Arabidopsis thaliana PNSB3 Photosynthetic NDH subunit of subcomplex B 3, chloroplastic

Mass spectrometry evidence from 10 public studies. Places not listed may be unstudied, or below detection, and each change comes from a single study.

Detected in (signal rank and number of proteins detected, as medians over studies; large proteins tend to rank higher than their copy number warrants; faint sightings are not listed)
leaf; no. 1100 of 3200 (3 studies, 940 to 1900)
rosette; no. 1500 of 2700 (2 studies, 1100 to 1800)
seedling; no. 2500 of 6100 (2 studies, 2400 to 2700)

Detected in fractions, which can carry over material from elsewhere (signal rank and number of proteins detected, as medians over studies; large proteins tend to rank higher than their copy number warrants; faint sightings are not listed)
shoot, thylakoids; no. 290 of 2600 (1 study)
leaf, thylakoid membranes; no. 520 of 2000 (1 study)

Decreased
pNHP2 line vs wild type — leaves of 28-day-old Arabidopsis thaliana plants — 2.2-fold (n=3)